PPP1R18 (Protein phosphatase 1 regulatory subunit 18) in Canis lupus

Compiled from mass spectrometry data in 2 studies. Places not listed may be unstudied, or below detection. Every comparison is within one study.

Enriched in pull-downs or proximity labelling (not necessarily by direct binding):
streptavidin pull-downs from canine MDCK cells stably expressing OSBP-TurboID-HA vs streptavidin pull-downs from wild-type canine MDCK cells without TurboID; OSBP-TurboID vs wild-type cells without TurboID: 6.7-fold (n=3)
streptavidin pull-downs of APEX2 proximity-labelled proteins from MDCK-II cells; Pals1-APEX2-EGFP with H2O2 (0 min) vs no-peroxide control: 10-fold (n=3)
streptavidin pull-downs of APEX2 proximity-labelled proteins from MDCK-II cells; Pals1-APEX2-EGFP (0 min) vs NES-APEX2 control: 2.8-fold (n=4)